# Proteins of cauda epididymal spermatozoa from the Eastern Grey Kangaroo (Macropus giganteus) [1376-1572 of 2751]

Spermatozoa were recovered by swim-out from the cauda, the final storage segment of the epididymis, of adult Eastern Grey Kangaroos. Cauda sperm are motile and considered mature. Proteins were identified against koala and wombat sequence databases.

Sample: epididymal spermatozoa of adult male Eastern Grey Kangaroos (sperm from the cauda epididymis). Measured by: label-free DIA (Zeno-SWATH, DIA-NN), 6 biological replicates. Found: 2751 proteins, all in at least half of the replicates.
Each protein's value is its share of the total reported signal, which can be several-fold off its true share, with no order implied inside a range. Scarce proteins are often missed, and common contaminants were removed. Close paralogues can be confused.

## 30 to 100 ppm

| symbol | accession | protein | matched species |
| --- | --- | --- | --- |
| A0A4X2JSH7 | A0A4X2JSH7 | non-specific serine/threonine protein kinase | Vombatus ursinus |
| A0A4X2JVV3 | A0A4X2JVV3 | PKD/Chitinase domain-containing protein | Vombatus ursinus |
| A0A4X2L5V6 | A0A4X2L5V6 | Fructose-1,6-bisphosphatase 1 | Vombatus ursinus |
| A0A4X2LMT0 | A0A4X2LMT0 | DPY30 domain containing 1 | Vombatus ursinus |
| A2M | A0A6P5KVS0 | Alpha-2-macroglobulin | Phascolarctos cinereus |
| ABCB8 | A0A6P5JGZ6 | Mitochondrial potassium channel ATP-binding subunit | Phascolarctos cinereus |
| ABHD14B | A0A6P5LG49 | Putative protein-lysine deacylase ABHD14B | Phascolarctos cinereus |
| ABHD16A | A0A4X2JTZ3 | Phosphatidylserine lipase ABHD16A | Vombatus ursinus |
| ACAA1 | A0A4X2LKY3 | Acetyl-CoA acyltransferase 1 | Vombatus ursinus |
| ACAD10 | A0A6P5IUC6 | LOW QUALITY PROTEIN: acyl-CoA dehydrogenase family member 10 | Phascolarctos cinereus |
| ACTR1A | A0A4X2JR41 | Beta-centractin | Vombatus ursinus |
| ACTRT2 | A0A4X2M4P3 | Actin related protein T2 | Vombatus ursinus |
| ACTRT3 | A0A4X2KYK6 | Actin related protein T3 | Vombatus ursinus |
| ADAM10 | A0A6P5JTU4 | Disintegrin and metalloproteinase domain-containing protein 10 | Phascolarctos cinereus |
| AGPAT3 | A0A4X2M9R5 | Phospholipid/glycerol acyltransferase domain-containing protein | Vombatus ursinus |
| ALDH6A1 | A0A4X2LQB0 | Methylmalonate-semialdehyde/malonate-semialdehyde dehydrogenase [acylating], mitochondrial | Vombatus ursinus |
| ALDOC | A0A4X2KWK3 | Fructose-bisphosphate aldolase | Vombatus ursinus |
| ALG5 | A0A6P5IWX8 | Dolichyl-phosphate beta-glucosyltransferase | Phascolarctos cinereus |
| ANXA6 | A0A6P5ICJ3 | Annexin | Phascolarctos cinereus |
| ARCN1 | A0A6P5K682 | Coatomer subunit delta | Phascolarctos cinereus |
| ARFIP1 | A0A4X2L401 | ARF interacting protein 1 | Vombatus ursinus |
| ARHGAP18 | A0A4X2M2F3 | Rho GTPase-activating protein 18 | Vombatus ursinus |
| ARSE | A0A6P5KRV3 | LOW QUALITY PROTEIN: arylsulfatase E | Phascolarctos cinereus |
| ASAP2 | A0A6P5KXS4 | Arf-GAP with SH3 domain, ANK repeat and PH domain-containing protein 2 isoform X1 | Phascolarctos cinereus |
| ATP2B3 | A0A4X2M248 | Calcium-transporting ATPase | Vombatus ursinus |
| ATP6V1C1 | A0A4X2KHB3 | V-type proton ATPase subunit C | Vombatus ursinus |
| ATP8B3 | A0A4X2LEV9 | Phospholipid-transporting ATPase | Vombatus ursinus |
| ATXN3 | A0A4X2JTS5 | ubiquitinyl hydrolase 1 | Vombatus ursinus |
| BASP1 | A0A6P5M3G4 | Brain acid soluble protein 1 | Phascolarctos cinereus |
| BPGM | A0A6P5LIG6 | Phosphoglycerate mutase | Phascolarctos cinereus |
| CAPN1 | A0A6P5IYL1 | Calpain-1 catalytic subunit | Phascolarctos cinereus |
| CAPN2 | A0A6P5JY40 | Calpain-2 catalytic subunit | Phascolarctos cinereus |
| CAPZA1 | A0A6P5LHC2 | F-actin-capping protein subunit alpha | Phascolarctos cinereus |
| CBX3 | A0A6P5KWP4 | Chromobox protein homolog 3 isoform X2 | Phascolarctos cinereus |
| CCDC173 | A0A6P5KPB3 | Coiled-coil domain-containing protein 173 | Phascolarctos cinereus |
| CCDC189 | A0A6P5M3D5 | Coiled-coil domain-containing protein 189 isoform X1 | Phascolarctos cinereus |
| CCDC90B | A0A6P5KU49 | Coiled-coil domain-containing protein 90B, mitochondrial isoform X1 | Phascolarctos cinereus |
| CCN3 | A0A4X2LJE8 | CCN family member 3 | Vombatus ursinus |
| CFAP65 | A0A6P5LLT4 | LOW QUALITY PROTEIN: cilia- and flagella-associated protein 65 | Phascolarctos cinereus |
| CFAP91 | A0A4X2LES5 | Cilia- and flagella-associated protein 91 | Vombatus ursinus |
| CFAP97D1 | A0A4X2M3X9 | CFAP97 domain containing 1 | Vombatus ursinus |
| CHCHD3 | A0A6P5LNA0 | MICOS complex subunit MIC19 isoform X1 | Phascolarctos cinereus |
| CHKB | A0A4X2K719 | Ethanolamine kinase | Vombatus ursinus |
| CLDN1 | A0A4X2MAC2 | Claudin | Vombatus ursinus |
| CNN3 | A0A4X2JX35 | Calponin | Vombatus ursinus |
| COPB1 | A0A4X2KDC2 | Coatomer subunit beta | Vombatus ursinus |
| COPG1 | A0A4X2LHZ9 | Coatomer subunit gamma | Vombatus ursinus |
| COX6B1 | A0A4X2LYP3 | Cytochrome c oxidase subunit | Vombatus ursinus |
| CPPED1 | A0A6P5JRV6 | Serine/threonine-protein phosphatase CPPED1 | Phascolarctos cinereus |
| CSNK1G1 | A0A6P5K2R2 | non-specific serine/threonine protein kinase | Phascolarctos cinereus |
| CTSD | A0A4X2L1A0 | Cathepsin D | Vombatus ursinus |
| DHX15 | A0A4X2K8G0 | ATP-dependent RNA helicase DHX15 | Vombatus ursinus |
| DIAPH1 | A0A6P5LQI8 | Protein diaphanous homolog 1 isoform X1 | Phascolarctos cinereus |
| DNAH2 | A0A6P5ITV8 | Dynein axonemal heavy chain 2 | Phascolarctos cinereus |
| DPP4 | A0A4X2M2J4 | Dipeptidyl peptidase 4 | Vombatus ursinus |
| DPYSL2 | A0A4X2JRP9 | Dihydropyrimidinase-related protein 2 | Vombatus ursinus |
| DPYSL3 | A0A4X2KG18 | Dihydropyrimidinase like 3 | Vombatus ursinus |
| DYSF | A0A4X2LT44 | Dysferlin | Vombatus ursinus |
| EEF1D | A0A4X2JYT9 | Elongation factor 1-delta | Vombatus ursinus |
| EHD1 | A0A6P5IXG2 | EH domain-containing protein 1 | Phascolarctos cinereus |
| EIF2S3 | A0A6P5KIQ9 | protein-synthesizing GTPase | Phascolarctos cinereus |
| EIF3E | A0A6P5IUS4 | Eukaryotic translation initiation factor 3 subunit E | Phascolarctos cinereus |
| EIF4A1 | A0A4X2JWB0 | RNA helicase | Vombatus ursinus |
| EIF4E | A0A4X2JYB4 | Eukaryotic translation initiation factor 4E | Vombatus ursinus |
| EIF5A | A0A6P5IJ68 | Eukaryotic translation initiation factor 5A | Phascolarctos cinereus |
| EMB | A0A4X2JU89 | Ig-like domain-containing protein | Vombatus ursinus |
| ESYT2 | A0A4X2KSL1 | Extended synaptotagmin-2 | Vombatus ursinus |
| ETF1 | A0A4X2KPV0 | Eukaryotic peptide chain release factor subunit 1 | Vombatus ursinus |
| FAM120A | A0A4X2KZD9 | Family with sequence similarity 120 member A | Vombatus ursinus |
| FBXO22 | A0A4X2KX96 | F-box protein 22 | Vombatus ursinus |
| FLNB | A0A4X2K733 | Filamin B | Vombatus ursinus |
| FLOT2 | A0A6P5I993 | Flotillin | Phascolarctos cinereus |
| GBA | A0A6P5KQZ7 | Glucosylceramidase | Phascolarctos cinereus |
| GDA | A0A4X2KIB7 | Guanine deaminase | Vombatus ursinus |
| GDI2 | A0A6P5J7H3 | Rab GDP dissociation inhibitor | Phascolarctos cinereus |
| GLRX3 | A0A4X2KXL9 | Glutaredoxin-3 | Vombatus ursinus |
| GLS2 | A0A4X2MAY3 | glutaminase | Vombatus ursinus |
| GNB1 | A0A4X2MBJ1 | G protein subunit beta 1 | Vombatus ursinus |
| GNS | A0A4X2MB31 | N-acetylglucosamine-6-sulfatase | Vombatus ursinus |
| GOLM2 | A0A4X2KD02 | Protein GOLM2 | Vombatus ursinus |
| GOT1L1 | A0A4X2KU40 | aspartate transaminase | Vombatus ursinus |
| GPAA1 | A0A4X2MCZ4 | GPI-anchor transamidase component GPAA1 | Vombatus ursinus |
| GPD2 | A0A6P5LPW7 | Glycerol-3-phosphate dehydrogenase | Phascolarctos cinereus |
| GSK3B | A0A6P5KAD4 | Glycogen synthase kinase-3 beta | Phascolarctos cinereus |
| GSPT1 | A0A6P5JIF8 | Eukaryotic peptide chain release factor GTP-binding subunit ERF3A isoform X1 | Phascolarctos cinereus |
| GUK1 | A0A4X2KY85 | Guanylate kinase | Vombatus ursinus |
| HERC4 | A0A4X2LH56 | Probable E3 ubiquitin-protein ligase HERC4 | Vombatus ursinus |
| HMGCL | A0A4X2LXI1 | Hydroxymethylglutaryl-CoA lyase, mitochondrial | Vombatus ursinus |
| HNRNPM | A0A6P5JRA0 | Heterogeneous nuclear ribonucleoprotein M | Phascolarctos cinereus |
| HYI | A0A6P5IUI3 | Putative hydroxypyruvate isomerase | Phascolarctos cinereus |
| IDO1 | A0A6P5JW01 | Indoleamine 2,3-dioxygenase 1 | Phascolarctos cinereus |
| IMPA2 | A0A6P5K6Z9 | Inositol-1-monophosphatase | Phascolarctos cinereus |
| KPNA4 | A0A4X2L1X5 | Importin subunit alpha | Vombatus ursinus |
| LMNA | A0A4X2L5D7 | Prelamin-A/C | Vombatus ursinus |
| LOC110192822 | A0A6P5IMJ6 | Heterogeneous nuclear ribonucleoprotein H isoform X1 | Phascolarctos cinereus |
| LOC110193025 | A0A6P5IGF6 | Charged multivesicular body protein 1b-2 | Phascolarctos cinereus |
| LOC110197934 | A0A6P5IZW1 | Uncharacterized protein C1orf158-like | Phascolarctos cinereus |
| LOC110198382 | A0A6P5J1N5 | Cytochrome c oxidase assembly factor 3 | Phascolarctos cinereus |
| LOC110201855 | A0A6P5JGI9 | Spectrin alpha chain, erythrocytic 1 | Phascolarctos cinereus |
| LOC110209480 | A0A6P5KF59 | Glutathione S-transferase omega | Phascolarctos cinereus |
| LOC110211222 | A0A6P5KK36 | isopentenyl-diphosphate Delta-isomerase | Phascolarctos cinereus |
| LOC110220651 | A0A6P5LW57 | Uncharacterized protein LOC110220651 | Phascolarctos cinereus |
| LOC110223689 | A0A6P5MA14 | Phospholipase A2 | Phascolarctos cinereus |
| LOC114030879 | A0A4X2LX36 | Lysine--tRNA ligase | Vombatus ursinus |
| LOC114049493 | A0A4X2JPB3 | Nuclear pore complex protein Nup133 | Vombatus ursinus |
| LOC114049649 | A0A4X2KVC4 | Bifunctional glutamate/proline--tRNA ligase | Vombatus ursinus |
| LOC114050013 | A0A4X2KM68 | 3'(2'),5'-bisphosphate nucleotidase 1 | Vombatus ursinus |
| LOC114052003 | A0A4X2LSA7 | Dynein axonemal heavy chain 3 | Vombatus ursinus |
| LRPPRC | A0A4X2L9F6 | Leucine-rich PPR motif-containing protein, mitochondrial | Vombatus ursinus |
| LRRC51 | A0A4X2M6R1 | Leucine-rich repeat-containing protein 51 | Vombatus ursinus |
| LYRM2 | A0A6P5IBV4 | LYR motif-containing protein 2 | Phascolarctos cinereus |
| M6PR | A0A4X2LMJ6 | Cation-dependent mannose-6-phosphate receptor | Vombatus ursinus |
| MACROH2A2 | A0A4X2LAJ4 | Core histone macro-H2A | Vombatus ursinus |
| ME1 | A0A4X2KC51 | Malic enzyme | Vombatus ursinus |
| MINDY3 | A0A4X2M1I7 | Ubiquitin carboxyl-terminal hydrolase MINDY | Vombatus ursinus |
| MOSPD2 | A0A6P5M4A8 | Motile sperm domain-containing protein 2 isoform X1 | Phascolarctos cinereus |
| MTHFD1L | A0A6P5KCG6 | Monofunctional C1-tetrahydrofolate synthase, mitochondrial | Phascolarctos cinereus |
| MTPN | A0A4X2L7M6 | Myotrophin | Vombatus ursinus |
| MVP | A0A4X2KJ15 | Major vault protein | Vombatus ursinus |
| MYL12B | A0A6P5IW44 | Myosin regulatory light chain 12B | Phascolarctos cinereus |
| NAP1L1 | A0A6P5IQX3 | Nucleosome assembly protein 1-like 1 isoform X1 | Phascolarctos cinereus |
| NAPA | A0A6P5JRW4 | Alpha-soluble NSF attachment protein | Phascolarctos cinereus |
| NUDT2 | A0A6P5IN84 | Bis(5'-nucleosyl)-tetraphosphatase [asymmetrical] | Phascolarctos cinereus |
| NUP107 | A0A6P5KMK7 | Nuclear pore complex protein | Phascolarctos cinereus |
| NUP205 | A0A4X2L7F3 | Nucleoporin 205 | Vombatus ursinus |
| NUP35 | A0A6P5LU95 | Nucleoporin NUP53 | Phascolarctos cinereus |
| NUP98 | A0A6P5IMQ4 | Nuclear pore complex protein Nup98-Nup96 | Phascolarctos cinereus |
| ODAD3 | A0A4X2L162 | Outer dynein arm docking complex subunit 3 | Vombatus ursinus |
| OSBP2 | A0A6P5L369 | Oxysterol-binding protein | Phascolarctos cinereus |
| OSTC | A0A6P5LGU5 | Oligosaccharyltransferase complex subunit | Phascolarctos cinereus |
| OTUB1 | A0A4X2KCD5 | Ubiquitin thioesterase | Vombatus ursinus |
| PCYT1A | A0A6P5K8I6 | choline-phosphate cytidylyltransferase | Phascolarctos cinereus |
| PDXK | A0A6P5J5E7 | Pyridoxal kinase | Phascolarctos cinereus |
| PEX6 | A0A4X2KG87 | Peroxisomal ATPase PEX6 | Vombatus ursinus |
| PFDN1 | A0A6P5LQS3 | Prefoldin subunit 1 | Phascolarctos cinereus |
| PFN2 | A0A6P5JQJ0 | Profilin | Phascolarctos cinereus |
| PGM2L1 | A0A4X2LC76 | Phosphoglucomutase 2 like 1 | Vombatus ursinus |
| PI16 | A0A6P5LAD6 | Peptidase inhibitor 16 | Phascolarctos cinereus |
| PLA2G6 | A0A6P5JZD4 | 85/88 kDa calcium-independent phospholipase A2 | Phascolarctos cinereus |
| PLAA | A0A6P5J3D1 | Phospholipase A-2-activating protein | Phascolarctos cinereus |
| PPP2CB | A0A4X2L225 | Serine/threonine-protein phosphatase | Vombatus ursinus |
| PRKRA | A0A6P5KPN1 | Interferon-inducible double-stranded RNA-dependent protein kinase activator A | Phascolarctos cinereus |
| PRMT1 | A0A4X2LA47 | type I protein arginine methyltransferase | Vombatus ursinus |
| PSMD9 | A0A6P5IUY1 | 26S proteasome non-ATPase regulatory subunit 9 | Phascolarctos cinereus |
| PSME2 | A0A4X2M042 | Proteasome activator complex subunit 2 | Vombatus ursinus |
| PTCHD3 | A0A6P5KLX5 | Patched domain-containing protein 3 | Phascolarctos cinereus |
| PTGR3 | A0A4X2LQ66 | 15-oxoprostaglandin 13-reductase | Vombatus ursinus |
| RAB18 | A0A6P5KLV1 | Ras-related protein Rab-18 | Phascolarctos cinereus |
| RAB1B | A0A4X2JNZ0 | small monomeric GTPase | Vombatus ursinus |
| RAB21 | A0A4X2KG01 | Ras-related protein Rab-21 | Vombatus ursinus |
| RANGAP1 | A0A6P5JZS4 | Ran GTPase-activating protein 1 | Phascolarctos cinereus |
| RAP2C | A0A4X2K5A0 | Ras-related protein Rap-2 | Vombatus ursinus |
| REXO2 | A0A4X2MDA9 | Oligoribonuclease, mitochondrial | Vombatus ursinus |
| RIDA | A0A6P5IRF9 | 2-iminobutanoate/2-iminopropanoate deaminase | Phascolarctos cinereus |
| RNPS1 | A0A4X2KK68 | RNA-binding protein with serine-rich domain 1 | Vombatus ursinus |
| RPL28 | A0A6P5LUD7 | Large ribosomal subunit protein eL28 | Phascolarctos cinereus |
| RPL30 | A0A6P5J1A7 | Large ribosomal subunit protein eL30 | Phascolarctos cinereus |
| RPS24 | A0A6P5M0P9 | 40S ribosomal protein S24 | Phascolarctos cinereus |
| RUVBL1 | A0A4X2LC19 | RuvB-like helicase | Vombatus ursinus |
| S100A4 | A0A6P5KS34 | Protein S100 | Phascolarctos cinereus |
| SEC31A | A0A4X2KVW8 | Protein transport protein Sec31A | Vombatus ursinus |
| SEL1L | A0A6P5JUG2 | Protein sel-1 homolog 1 | Phascolarctos cinereus |
| SELENBP1 | A0A6P5LQM4 | Methanethiol oxidase | Phascolarctos cinereus |
| SEPT6 | A0A6P5J8Y3 | Septin | Phascolarctos cinereus |
| SFN | A0A4X2KAU1 | Stratifin | Vombatus ursinus |
| SH3BGRL | A0A4X2KX92 | SH3 domain-binding glutamic acid-rich-like protein | Vombatus ursinus |
| SH3GLB2 | A0A4X2L019 | Endophilin-B2 | Vombatus ursinus |
| SLC25A13 | A0A6P5LBG6 | Calcium-binding mitochondrial carrier protein Aralar2 isoform X1 | Phascolarctos cinereus |
| SLC25A35 | A0A4X2JZY3 | Solute carrier family 25 member 35 | Vombatus ursinus |
| SLC35B2 | A0A4X2K294 | Adenosine 3'-phospho 5'-phosphosulfate transporter 1 | Vombatus ursinus |
| SLC4A11 | A0A4X2LL57 | Solute carrier family 4 member 11 | Vombatus ursinus |
| SLC9A3 | A0A4X2M558 | Sodium/hydrogen exchanger | Vombatus ursinus |
| SPAG16 | A0A6P5M147 | Sperm-associated antigen 16 protein | Phascolarctos cinereus |
| SPTAN1 | A0A4X2LAN3 | Spectrin alpha chain, non-erythrocytic 1 | Vombatus ursinus |
| SRP72 | A0A6P5JIK1 | Signal recognition particle subunit SRP72 | Phascolarctos cinereus |
| SRSF1 | A0A4X2KZ74 | Serine/arginine-rich splicing factor 1 | Vombatus ursinus |
| SSBP1 | A0A4X2L4S2 | Single-stranded DNA-binding protein, mitochondrial | Vombatus ursinus |
| STIM1 | A0A6P5IWI1 | Stromal interaction molecule 1 isoform X3 | Phascolarctos cinereus |
| TEFM | A0A6P5IAM9 | Transcription elongation factor, mitochondrial | Phascolarctos cinereus |
| TEKTL1 | A0A4X2M8G1 | Coiled-coil domain containing 105 | Vombatus ursinus |
| TIMM9 | A0A4X2LNX2 | Mitochondrial import inner membrane translocase subunit | Vombatus ursinus |
| TMEM53 | A0A4X2LT48 | Transmembrane protein 53 | Vombatus ursinus |
| TMPO | A0A6P5LUC3 | LOW QUALITY PROTEIN: thymopoietin | Phascolarctos cinereus |
| TOMM5 | A0A6P5LP96 | Mitochondrial import receptor subunit TOM5 homolog | Phascolarctos cinereus |
| TOMM70 | A0A4X2KX80 | Mitochondrial import receptor subunit TOM70 | Vombatus ursinus |
| TRAPPC3 | A0A6P5K2U4 | Trafficking protein particle complex subunit | Phascolarctos cinereus |
| TRAPPC5 | A0A6P5JKE5 | Trafficking protein particle complex subunit 5 | Phascolarctos cinereus |
| TXNDC17 | A0A4X2MEX2 | Thioredoxin domain-containing protein 17 | Vombatus ursinus |
| TXNL1 | A0A4X2K2H8 | Thioredoxin-like protein 1 | Vombatus ursinus |
| UBA6 | A0A6P5LC30 | Ubiquitin-like modifier-activating enzyme 6 | Phascolarctos cinereus |
| UBE2L3 | A0A6P5L8Z9 | E2 ubiquitin-conjugating enzyme | Phascolarctos cinereus |
| UGGT1 | A0A4X2L323 | UDP-glucose ceramide glucosyltransferase-like 1 | Vombatus ursinus |
| VAPB | A0A4X2LR20 | VAMP associated protein B and C | Vombatus ursinus |
| VKORC1L1 | A0A4X2KBT2 | vitamin-K-epoxide reductase (warfarin-sensitive) | Vombatus ursinus |
| VMP1 | A0A4X2L3N6 | Vacuole membrane protein 1 | Vombatus ursinus |
| WDR44 | A0A6P5IJR1 | WD repeat-containing protein 44 | Phascolarctos cinereus |
| WDR63 | A0A6P5KIG3 | WD repeat-containing protein 63 isoform X1 | Phascolarctos cinereus |